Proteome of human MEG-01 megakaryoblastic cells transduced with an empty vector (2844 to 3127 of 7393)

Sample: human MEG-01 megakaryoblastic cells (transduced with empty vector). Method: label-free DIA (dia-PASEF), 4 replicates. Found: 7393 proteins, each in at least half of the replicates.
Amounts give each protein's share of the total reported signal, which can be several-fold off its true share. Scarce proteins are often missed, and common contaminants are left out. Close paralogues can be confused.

* CD37 – Leukocyte antigen CD37 [P11049] [52 ppm]
* WDR6 – tRNA (34-2'-O)-methyltransferase regulator WDR6 [Q9NNW5] [52 ppm]
* PPCS – Phosphopantothenate--cysteine ligase [Q9HAB8] [51 ppm]
* MIER1 – Mesoderm induction early response protein 1 [Q8N108] [51 ppm]
* YOD1 – Ubiquitin thioesterase OTU1 [Q5VVQ6] [51 ppm]
* IRGQ – Immunity-related GTPase family Q protein [Q8WZA9] [51 ppm]
* IPO11 – Importin-11 [Q9UI26] [51 ppm]
* LSG1 – Large subunit GTPase 1 homolog [Q9H089] [51 ppm]
* STEEP1 – STING ER exit protein [Q9H5V9] [51 ppm]
* PNPLA2 – Patatin-like phospholipase domain-containing protein 2 [Q96AD5] [51 ppm]
* S100P – Protein S100-P [P25815] [51 ppm]
* GOLGA7 – Golgin subfamily A member 7 [Q7Z5G4] [51 ppm]
* CCDC25 – Coiled-coil domain-containing protein 25 [Q86WR0] [51 ppm]
* REXO4 – RNA exonuclease 4 [Q9GZR2] [51 ppm]
* ARRB2 – Beta-arrestin-2 [P32121] [51 ppm]
* SMCHD1 – Structural maintenance of chromosomes flexible hinge domain-containing protein 1 [A6NHR9] [51 ppm]
* KRI1 – Protein KRI1 homolog [Q8N9T8] [51 ppm]
* RFC3 – Replication factor C subunit 3 [P40938] [51 ppm]
* CARD8 – Caspase recruitment domain-containing protein 8 [Q9Y2G2] [51 ppm]
* TBL2 – Transducin beta-like protein 2 [Q9Y4P3] [51 ppm]
* DPY30 – Protein dpy-30 homolog [Q9C005] [51 ppm]
* NELFCD – Negative elongation factor C/D [Q8IXH7] [51 ppm]
* NDUFS4 – NADH dehydrogenase [ubiquinone] iron-sulfur protein 4, mitochondrial [O43181] [51 ppm]
* ASDURF – ASNSD1 upstream open reading frame protein [L0R819] [51 ppm]
* RMND1 – Required for meiotic nuclear division protein 1 homolog [Q9NWS8] [51 ppm]
* ROCK1 – Rho-associated protein kinase 1 [Q13464] [51 ppm]
* UPF3B – Regulator of nonsense transcripts 3B [Q9BZI7] [51 ppm]
* SEC11C – Signal peptidase complex catalytic subunit SEC11C [Q9BY50] [51 ppm]
* PAIP2 – Polyadenylate-binding protein-interacting protein 2 [Q9BPZ3] [51 ppm]
* COQ6 – Ubiquinone biosynthesis monooxygenase COQ6, mitochondrial [Q9Y2Z9] [51 ppm]
* ECSIT – Evolutionarily conserved signaling intermediate in Toll pathway, mitochondrial [Q9BQ95] [51 ppm]
* NEDD4L – E3 ubiquitin-protein ligase NEDD4-like [Q96PU5] [51 ppm]
* USP34 – Ubiquitin carboxyl-terminal hydrolase 34 [Q70CQ2] [51 ppm]
* GADD45GIP1 – Large ribosomal subunit protein mL64 [Q8TAE8] [50 ppm]
* TELO2 – Telomere length regulation protein TEL2 homolog [Q9Y4R8] [50 ppm]
* LCMT1 – Leucine carboxyl methyltransferase 1 [Q9UIC8] [50 ppm]
* ABL1 – Tyrosine-protein kinase ABL1 [P00519] [50 ppm]
* SHC1 – SHC-transforming protein 1 [P29353] [50 ppm]
* FOXRED1 – FAD-dependent oxidoreductase domain-containing protein 1 [Q96CU9] [50 ppm]
* WDR33 – pre-mRNA 3' end processing protein WDR33 [Q9C0J8] [50 ppm]
* ARMT1 – Damage-control phosphatase ARMT1 [Q9H993] [50 ppm]
* RHOT1 – Mitochondrial Rho GTPase 1 [Q8IXI2] [50 ppm]
* GFM2 – Ribosome-releasing factor 2, mitochondrial [Q969S9] [50 ppm]
* UBR2 – E3 ubiquitin-protein ligase UBR2 [Q8IWV8] [50 ppm]
* GTF3C1 – General transcription factor 3C polypeptide 1 [Q12789] [50 ppm]
* DCK – Deoxycytidine kinase [P27707] [50 ppm]
* EXOC2 – Exocyst complex component 2 [Q96KP1] [50 ppm]
* SLK – STE20-like serine/threonine-protein kinase [Q9H2G2] [50 ppm]
* EXOSC7 – Exosome complex component RRP42 [Q15024] [50 ppm]
* UBXN4 – UBX domain-containing protein 4 [Q92575] [50 ppm]
* MDC1 – Mediator of DNA damage checkpoint protein 1 [Q14676] [50 ppm]
* MAP2K2 – Dual specificity mitogen-activated protein kinase kinase 2 [P36507] [50 ppm]
* NDUFB7 – NADH dehydrogenase [ubiquinone] 1 beta subcomplex subunit 7 [P17568] [50 ppm]
* AURKB – Aurora kinase B [Q96GD4] [50 ppm]
* CTDP1 – RNA polymerase II subunit A C-terminal domain phosphatase [Q9Y5B0] [50 ppm]
* UTP14C/UTP14A – U3 small nucleolar RNA-associated protein 14 homolog C [Q5TAP6] [50 ppm]
* NDUFS6 – NADH dehydrogenase [ubiquinone] iron-sulfur protein 6, mitochondrial [O75380] [50 ppm]
* UBR5 – E3 ubiquitin-protein ligase UBR5 [O95071] [50 ppm]
* GSDMD – Gasdermin-D [P57764] [50 ppm]
* TMA16 – Translation machinery-associated protein 16 [Q96EY4] [50 ppm]
* DCUN1D1 – DCN1-like protein 1 [Q96GG9] [50 ppm]
* LAMTOR4 – Ragulator complex protein LAMTOR4 [Q0VGL1] [50 ppm]
* BTAF1 – TATA-binding protein-associated factor 172 [O14981] [50 ppm]
* ASH2L – Set1/Ash2 histone methyltransferase complex subunit ASH2 [Q9UBL3] [50 ppm]
* HARS2 – Histidine--tRNA ligase, mitochondrial [P49590] [50 ppm]
* FHL2 – Four and a half LIM domains protein 2 [Q14192] [50 ppm]
* YTHDF3 – YTH domain-containing family protein 3 [Q7Z739] [49 ppm]
* FAM118B – Protein FAM118B [Q9BPY3] [49 ppm]
* TKFC – Triokinase/FMN cyclase [Q3LXA3] [49 ppm]
* UCK2 – Uridine-cytidine kinase 2 [Q9BZX2] [49 ppm]
* MRPL30 – Large ribosomal subunit protein uL30m [Q8TCC3] [49 ppm]
* MCMBP – Mini-chromosome maintenance complex-binding protein [Q9BTE3] [49 ppm]
* ETHE1 – Persulfide dioxygenase ETHE1, mitochondrial [O95571] [49 ppm]
* BSCL2 – Seipin [Q96G97] [49 ppm]
* PLEK – Pleckstrin [P08567] [49 ppm]
* APOE – Apolipoprotein E [P02649] [49 ppm]
* GUK1 – Guanylate kinase [Q16774] [49 ppm]
* PVR – Poliovirus receptor [P15151] [49 ppm]
* TTC38 – Tetratricopeptide repeat protein 38 [Q5R3I4] [49 ppm]
* MORF4L1 – Mortality factor 4-like protein 1 [Q9UBU8] [49 ppm]
* TIMM22 – Mitochondrial import inner membrane translocase subunit Tim22 [Q9Y584] [49 ppm]
* METTL15 – 12S rRNA N(4)-cytidine methyltransferase METTL15 [A6NJ78] [49 ppm]
* NDUFB5 – NADH dehydrogenase [ubiquinone] 1 beta subcomplex subunit 5, mitochondrial [O43674] [49 ppm]
* RBBP9 – Serine hydrolase RBBP9 [O75884] [49 ppm]
* MYO6 – Unconventional myosin-VI [Q9UM54] [49 ppm]
* RBM34 – RNA-binding protein 34 [P42696] [49 ppm]
* PIH1D1 – PIH1 domain-containing protein 1 [Q9NWS0] [49 ppm]
* DDRGK1 – DDRGK domain-containing protein 1 [Q96HY6] [49 ppm]
* NSMCE1 – Non-structural maintenance of chromosomes element 1 homolog [Q8WV22] [49 ppm]
* ACSL1 – Long-chain-fatty-acid--CoA ligase 1 [P33121] [49 ppm]
* ARL6IP4 – ADP-ribosylation factor-like protein 6-interacting protein 4 [Q66PJ3] [49 ppm]
* APOOL – MICOS complex subunit MIC27 [Q6UXV4] [49 ppm]
* ZNF598 – E3 ubiquitin-protein ligase ZNF598 [Q86UK7] [49 ppm]
* GMFB – Glia maturation factor beta [P60983] [49 ppm]
* NIPSNAP1 – Protein NipSnap homolog 1 [Q9BPW8] [49 ppm]
* GCAT – 2-amino-3-ketobutyrate coenzyme A ligase, mitochondrial [O75600] [49 ppm]
* CHMP2B – Charged multivesicular body protein 2b [Q9UQN3] [49 ppm]
* PMM2 – Phosphomannomutase 2 [O15305] [49 ppm]
* WASHC4 – WASH complex subunit 4 [Q2M389] [49 ppm]
* CLASP1 – CLIP-associating protein 1 [Q7Z460] [49 ppm]
* ZNG1B – Zinc-regulated GTPase metalloprotein activator 1B [Q8IUF1] [49 ppm]
* AP1S2 – AP-1 complex subunit sigma-2 [P56377] [48 ppm]
* CCDC97 – Coiled-coil domain-containing protein 97 [Q96F63] [48 ppm]
* MBD2 – Methyl-CpG-binding domain protein 2 [Q9UBB5] [48 ppm]
* TIMM29 – Mitochondrial import inner membrane translocase subunit Tim29 [Q9BSF4] [48 ppm]
* MARCHF5 – E3 ubiquitin-protein ligase MARCHF5 [Q9NX47] [48 ppm]
* GSN – Gelsolin [P06396] [48 ppm]
* TRRAP – Transformation/transcription domain-associated protein [Q9Y4A5] [48 ppm]
* CD2BP2 – CD2 antigen cytoplasmic tail-binding protein 2 [O95400] [48 ppm]
* FAM50A – Protein FAM50A [Q14320] [48 ppm]
* SURF6 – Surfeit locus protein 6 [O75683] [48 ppm]
* MAN2B1 – Lysosomal alpha-mannosidase [O00754] [48 ppm]
* SRC – Proto-oncogene tyrosine-protein kinase Src [P12931] [48 ppm]
* PCBD1 – Pterin-4-alpha-carbinolamine dehydratase [P61457] [48 ppm]
* SIN3A – Paired amphipathic helix protein Sin3a [Q96ST3] [48 ppm]
* COX17 – Cytochrome c oxidase copper chaperone [Q14061] [48 ppm]
* ALDH6A1 – Methylmalonate-semialdehyde/malonate-semialdehyde dehydrogenase [acylating], mitochondrial [Q02252] [48 ppm]
* VPS26B – Vacuolar protein sorting-associated protein 26B [Q4G0F5] [48 ppm]
* NDUFA3 – NADH dehydrogenase [ubiquinone] 1 alpha subcomplex subunit 3 [O95167] [48 ppm]
* NOP53 – Ribosome biogenesis protein NOP53 [Q9NZM5] [48 ppm]
* MRI1 – Methylthioribose-1-phosphate isomerase [Q9BV20] [48 ppm]
* DMTN – Dematin [Q08495] [48 ppm]
* SCYL1 – N-terminal kinase-like protein [Q96KG9] [48 ppm]
* SMARCAL1 – SWI/SNF-related matrix-associated actin-dependent regulator of chromatin subfamily A-like protein 1 [Q9NZC9] [48 ppm]
* CHUK – Inhibitor of nuclear factor kappa-B kinase subunit alpha [O15111] [48 ppm]
* UBE2A – Ubiquitin-conjugating enzyme E2 A [P49459] [48 ppm]
* PYM1 – Partner of Y14 and mago [Q9BRP8] [48 ppm]
* ADAM10 – Disintegrin and metalloproteinase domain-containing protein 10 [O14672] [47 ppm]
* ERG – Transcriptional regulator ERG [P11308] [47 ppm]
* BRAT1 – Integrator complex assembly factor BRAT1 [Q6PJG6] [47 ppm]
* NCBP3 – Nuclear cap-binding protein subunit 3 [Q53F19] [47 ppm]
* XRCC4 – DNA repair protein XRCC4 [Q13426] [47 ppm]
* PDK1 – [Pyruvate dehydrogenase (acetyl-transferring)] kinase isozyme 1, mitochondrial [Q15118] [47 ppm]
* OXA1L – Mitochondrial inner membrane protein OXA1L [Q15070] [47 ppm]
* CA8 – Carbonic anhydrase-related protein [P35219] [47 ppm]
* GNAI1 – Guanine nucleotide-binding protein G(i) subunit alpha-1 [P63096] [47 ppm]
* JAK1 – Tyrosine-protein kinase JAK1 [P23458] [47 ppm]
* SDF4 – 45 kDa calcium-binding protein [Q9BRK5] [47 ppm]
* TARS2 – Threonine--tRNA ligase, mitochondrial [Q9BW92] [47 ppm]
* AKT1 – RAC-alpha serine/threonine-protein kinase [P31749] [47 ppm]
* CDC16 – Cell division cycle protein 16 homolog [Q13042] [47 ppm]
* FAR1 – Fatty acyl-CoA reductase 1 [Q8WVX9] [47 ppm]
* MBP – Myelin basic protein [P02686] [47 ppm]
* MAP3K4 – Mitogen-activated protein kinase kinase kinase 4 [Q9Y6R4] [47 ppm]
* LRCH1 – Leucine-rich repeat and calponin homology domain-containing protein 1 [Q9Y2L9] [47 ppm]
* AHDC1 – Transcription factor Gibbin [Q5TGY3] [47 ppm]
* TNFRSF8 – Tumor necrosis factor receptor superfamily member 8 [P28908] [47 ppm]
* GRK6 – G protein-coupled receptor kinase 6 [P43250] [47 ppm]
* AKT1S1 – Proline-rich AKT1 substrate 1 [Q96B36] [47 ppm]
* RBM26 – RNA-binding protein 26 [Q5T8P6] [47 ppm]
* CDK7 – Cyclin-dependent kinase 7 [P50613] [47 ppm]
* URB2 – Unhealthy ribosome biogenesis protein 2 homolog [Q14146] [47 ppm]
* CWF19L1 – CWF19-like protein 1 [Q69YN2] [47 ppm]
* SLC35B2 – Adenosine 3'-phospho 5'-phosphosulfate transporter 1 [Q8TB61] [47 ppm]
* CLPTM1L – Lipid scramblase CLPTM1L [Q96KA5] [47 ppm]
* PTGS1 – Prostaglandin G/H synthase 1 [P23219] [47 ppm]
* CCDC93 – Coiled-coil domain-containing protein 93 [Q567U6] [47 ppm]
* CNN3 – Calponin-3 [Q15417] [47 ppm]
* TM9SF4 – Transmembrane 9 superfamily member 4 [Q92544] [47 ppm]
* SPEN – Msx2-interacting protein [Q96T58] [46 ppm]
* CNOT3 – CCR4-NOT transcription complex subunit 3 [O75175] [46 ppm]
* DERA – Deoxyribose-phosphate aldolase [Q9Y315] [46 ppm]
* SAP30BP – SAP30-binding protein [Q9UHR5] [46 ppm]
* ERI1 – 3'-5' exoribonuclease 1 [Q8IV48] [46 ppm]
* TERF2IP – Telomeric repeat-binding factor 2-interacting protein 1 [Q9NYB0] [46 ppm]
* YTHDC2 – 3'-5' RNA helicase YTHDC2 [Q9H6S0] [46 ppm]
* ASPSCR1 – Tether containing UBX domain for GLUT4 [Q9BZE9] [46 ppm]
* TBCE – Tubulin-specific chaperone E [Q15813] [46 ppm]
* PRIM2 – DNA primase large subunit [P49643] [46 ppm]
* EEF2K – Eukaryotic elongation factor 2 kinase [O00418] [46 ppm]
* TRAPPC1 – Trafficking protein particle complex subunit 1 [Q9Y5R8] [46 ppm]
* MYCT1 – Myc target protein 1 [Q8N699] [46 ppm]
* PAXBP1 – PAX3- and PAX7-binding protein 1 [Q9Y5B6] [46 ppm]
* GHDC – GH3 domain-containing protein [Q8N2G8] [46 ppm]
* POGLUT1 – Protein O-glucosyltransferase 1 [Q8NBL1] [46 ppm]
* MAX – Protein max [P61244] [46 ppm]
* GGA3 – ADP-ribosylation factor-binding protein GGA3 [Q9NZ52] [46 ppm]
* RSRC2 – Arginine/serine-rich coiled-coil protein 2 [Q7L4I2] [46 ppm]
* GLA – Alpha-galactosidase A [P06280] [46 ppm]
* RGPD3/RGPD4 – RanBP2-like and GRIP domain-containing protein 3 [A6NKT7] [46 ppm]
* ERAL1 – GTPase Era, mitochondrial [O75616] [46 ppm]
* COX7A2L – Cytochrome c oxidase subunit 7A2-like, mitochondrial [O14548] [46 ppm]
* CGAS – Cyclic GMP-AMP synthase [Q8N884] [46 ppm]
* NBN – Nibrin [O60934] [46 ppm]
* POP7 – Ribonuclease P protein subunit p20 [O75817] [46 ppm]
* TOR1A – Torsin-1A [O14656] [46 ppm]
* PDF – Peptide deformylase, mitochondrial [Q9HBH1] [46 ppm]
* TNPO2 – Transportin-2 [O14787] [46 ppm]
* JMJD6 – Bifunctional arginine demethylase and lysyl-hydroxylase JMJD6 [Q6NYC1] [46 ppm]
* IP6K1 – Inositol hexakisphosphate kinase 1 [Q92551] [46 ppm]
* COIL – Coilin [P38432] [46 ppm]
* RPRD1A – Regulation of nuclear pre-mRNA domain-containing protein 1A [Q96P16] [46 ppm]
* BRF1 – Transcription factor IIIB 90 kDa subunit [Q92994] [46 ppm]
* ATPAF2 – ATP synthase mitochondrial F1 complex assembly factor 2 [Q8N5M1] [46 ppm]
* FCGR2B – Low affinity immunoglobulin gamma Fc region receptor II-b [P31994] [46 ppm]
* SFXN3 – Sideroflexin-3 [Q9BWM7] [46 ppm]
* HEBP2 – Heme-binding protein 2 [Q9Y5Z4] [46 ppm]
* ARID1A – AT-rich interactive domain-containing protein 1A [O14497] [46 ppm]
* MFN2 – Mitofusin-2 [O95140] [46 ppm]
* LIG4 – DNA ligase 4 [P49917] [46 ppm]
* LUC7L – Putative RNA-binding protein Luc7-like 1 [Q9NQ29] [46 ppm]
* CHMP1B – Charged multivesicular body protein 1b [Q7LBR1] [45 ppm]
* GPT2 – Alanine aminotransferase 2 [Q8TD30] [45 ppm]
* JUP – Junction plakoglobin [P14923] [45 ppm]
* TIMM10B – Mitochondrial import inner membrane translocase subunit Tim10 B [Q9Y5J6] [45 ppm]
* FARS2 – Phenylalanine--tRNA ligase, mitochondrial [O95363] [45 ppm]
* FCER1G – High affinity immunoglobulin epsilon receptor subunit gamma [P30273] [45 ppm]
* CC2D1A – Coiled-coil and C2 domain-containing protein 1A [Q6P1N0] [45 ppm]
* NEK9 – Serine/threonine-protein kinase Nek9 [Q8TD19] [45 ppm]
* GTF3C3 – General transcription factor 3C polypeptide 3 [Q9Y5Q9] [45 ppm]
* URM1 – Ubiquitin-related modifier 1 [Q9BTM9] [45 ppm]
* FNBP4 – Formin-binding protein 4 [Q8N3X1] [45 ppm]
* PCYOX1L – Prenylcysteine oxidase 1-like [Q8NBM8] [45 ppm]
* HERC4 – Probable E3 ubiquitin-protein ligase HERC4 [Q5GLZ8] [45 ppm]
* CRNKL1 – Crooked neck-like protein 1 [Q9BZJ0] [45 ppm]
* CD109 – CD109 antigen [Q6YHK3] [45 ppm]
* POLR3A – DNA-directed RNA polymerase III subunit RPC1 [O14802] [45 ppm]
* ITPR1 – Inositol 1,4,5-trisphosphate-gated calcium channel ITPR1 [Q14643] [45 ppm]
* CERS6 – Ceramide synthase 6 [Q6ZMG9] [45 ppm]
* ZFP82 – Zinc finger protein 82 homolog [Q8N141] [45 ppm]
* NEMF – Ribosome quality control complex subunit NEMF [O60524] [45 ppm]
* SPNS1 – Protein spinster homolog 1 [Q9H2V7] [45 ppm]
* ATP6V1D – V-type proton ATPase subunit D [Q9Y5K8] [45 ppm]
* CAVIN1 – Caveolae-associated protein 1 [Q6NZI2] [45 ppm]
* ADD2 – Beta-adducin [P35612] [45 ppm]
* MED1 – Mediator of RNA polymerase II transcription subunit 1 [Q15648] [45 ppm]
* ABCD1 – ATP-binding cassette sub-family D member 1 [P33897] [45 ppm]
* PARN – Poly(A)-specific ribonuclease PARN [O95453] [45 ppm]
* CGGBP1 – CGG triplet repeat-binding protein 1 [Q9UFW8] [45 ppm]
* PASK – PAS domain-containing serine/threonine-protein kinase [Q96RG2] [45 ppm]
* FUCA1 – Tissue alpha-L-fucosidase [P04066] [45 ppm]
* TMEM179B – Transmembrane protein 179B [Q7Z7N9] [45 ppm]
* LZTFL1 – Leucine zipper transcription factor-like protein 1 [Q9NQ48] [45 ppm]
* TRMT61A – tRNA (adenine(58)-N(1))-methyltransferase catalytic subunit TRMT61A [Q96FX7] [45 ppm]
* BAG5 – BAG family molecular chaperone regulator 5 [Q9UL15] [45 ppm]
* SCYL2 – SCY1-like protein 2 [Q6P3W7] [45 ppm]
* RNF40 – E3 ubiquitin-protein ligase BRE1B [O75150] [44 ppm]
* CNOT7 – CCR4-NOT transcription complex subunit 7 [Q9UIV1] [44 ppm]
* DCTN3 – Dynactin subunit 3 [O75935] [44 ppm]
* PRKACB – cAMP-dependent protein kinase catalytic subunit beta [P22694] [44 ppm]
* SUMF2 – Inactive C-alpha-formylglycine-generating enzyme 2 [Q8NBJ7] [44 ppm]
* CAMK1D – Calcium/calmodulin-dependent protein kinase type 1D [Q8IU85] [44 ppm]
* STARD3NL – STARD3 N-terminal-like protein [O95772] [44 ppm]
* NBAS – NBAS subunit of NRZ tethering complex [A2RRP1] [44 ppm]
* RBM4 – RNA-binding protein 4 [Q9BWF3] [44 ppm]
* ABCB10 – ATP-binding cassette sub-family B member 10, mitochondrial [Q9NRK6] [44 ppm]
* NGDN – Neuroguidin [Q8NEJ9] [44 ppm]
* FADS2 – Acyl-CoA 6-desaturase [O95864] [44 ppm]
* ZCCHC3 – Zinc finger CCHC domain-containing protein 3 [Q9NUD5] [44 ppm]
* AKAP1 – A-kinase anchor protein 1, mitochondrial [Q92667] [44 ppm]
* SREK1 – Splicing regulatory glutamine/lysine-rich protein 1 [Q8WXA9] [44 ppm]
* KDM2A – Lysine-specific demethylase 2A [Q9Y2K7] [44 ppm]
* MRPL2 – Large ribosomal subunit protein uL2m [Q5T653] [44 ppm]
* MRGBP – MRG/MORF4L-binding protein [Q9NV56] [44 ppm]
* SNAP29 – Synaptosomal-associated protein 29 [O95721] [44 ppm]
* PTMS – Parathymosin [P20962] [44 ppm]
* FASTKD5 – FAST kinase domain-containing protein 5, mitochondrial [Q7L8L6] [44 ppm]
* WDR26 – WD repeat-containing protein 26 [Q9H7D7] [44 ppm]
* HMGCL – Hydroxymethylglutaryl-CoA lyase, mitochondrial [P35914] [44 ppm]
* BCL7C – B-cell CLL/lymphoma 7 protein family member C [Q8WUZ0] [44 ppm]
* GABPB1 – GA-binding protein subunit beta-1 [Q06547] [44 ppm]
* HDHD2 – Haloacid dehalogenase-like hydrolase domain-containing protein 2 [Q9H0R4] [44 ppm]
* MINDY3 – Ubiquitin carboxyl-terminal hydrolase MINDY-3 [Q9H8M7] [44 ppm]
* KYNU – Kynureninase [Q16719] [44 ppm]
* CNOT2 – CCR4-NOT transcription complex subunit 2 [Q9NZN8] [44 ppm]
* KIF22 – Kinesin-like protein KIF22 [Q14807] [44 ppm]
* SMARCC2 – SWI/SNF complex subunit SMARCC2 [Q8TAQ2] [44 ppm]
* HLTF – Helicase-like transcription factor [Q14527] [44 ppm]
* OSBPL8 – Oxysterol-binding protein-related protein 8 [Q9BZF1] [44 ppm]
* RPS19BP1 – Active regulator of SIRT1 [Q86WX3] [44 ppm]
* INTS3 – Integrator complex subunit 3 [Q68E01] [43 ppm]
* MCU – Calcium uniporter protein, mitochondrial [Q8NE86] [43 ppm]
* FYTTD1 – UAP56-interacting factor [Q96QD9] [43 ppm]
* EED – Polycomb protein EED [O75530] [43 ppm]
* PSME3IP1 – PSME3-interacting protein [Q9GZU8] [43 ppm]
* ARFGAP2 – ADP-ribosylation factor GTPase-activating protein 2 [Q8N6H7] [43 ppm]
* DPH2 – 2-(3-amino-3-carboxypropyl)histidine synthase subunit 2 [Q9BQC3] [43 ppm]
* NCDN – Neurochondrin [Q9UBB6] [43 ppm]
* CBFA2T3 – Protein CBFA2T3 [O75081] [43 ppm]
* MRPL14 – Large ribosomal subunit protein uL14m [Q6P1L8] [43 ppm]
* SEC16A – Protein transport protein Sec16A [O15027] [43 ppm]
* PLCB2 – 1-phosphatidylinositol 4,5-bisphosphate phosphodiesterase beta-2 [Q00722] [43 ppm]
* CTU2 – Cytoplasmic tRNA 2-thiolation protein 2 [Q2VPK5] [43 ppm]
* DNAH9 – Dynein axonemal heavy chain 9 [Q9NYC9] [43 ppm]